== Snf2-related CREBBP activator protein (Gm42715) in Mus musculus ==

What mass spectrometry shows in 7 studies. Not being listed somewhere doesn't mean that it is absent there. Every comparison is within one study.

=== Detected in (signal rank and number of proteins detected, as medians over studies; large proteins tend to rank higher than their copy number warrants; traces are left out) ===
- retina — rank 2900 of 5800 (1 study)
- intestinal crypts — rank 2600 of 4100 (1 study)
- IMG microglial cells — rank 4100 of 7300 (1 study)
- liver — rank 4600 of 6600 (1 study)

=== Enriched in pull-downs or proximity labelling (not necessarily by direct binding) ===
- streptavidin pull-downs of biotinylated proteins from mouse cortical neurons; PSD95 turboID vs no turboID: quantified only in PSD95 turboID (n=2)

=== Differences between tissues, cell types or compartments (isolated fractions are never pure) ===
- Mus musculus nuclear extract; kidney vs liver, ZT4: 1.9x lower (n=3)
- Mus musculus nuclear extract; lung vs liver, ZT7: 2x lower (n=3)

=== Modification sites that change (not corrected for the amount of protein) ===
- S1679 phosphorylation (A0A087WP63): 3T3-L1 adipocytes differentiated in culture from fibroblasts; insulin stimulation vs no insulin, both untreated: 3.8x lower (n=4)